## IDI1, Isopentenyl-diphosphate delta-isomerase, Candida albicans

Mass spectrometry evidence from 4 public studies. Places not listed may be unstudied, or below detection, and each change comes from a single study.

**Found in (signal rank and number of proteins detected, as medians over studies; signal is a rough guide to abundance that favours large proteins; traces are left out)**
- cultured cells  no. 310 of 3600 (3 studies, 150 to 940)
- bone marrow-derived macrophages (Mus musculus with Candida albicans)  no. 2000 of 9300 (1 study)

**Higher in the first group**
- Candida albicans SC5314 cells | YNB-NAG vs YNB minimal medium | 2.3× (n=4)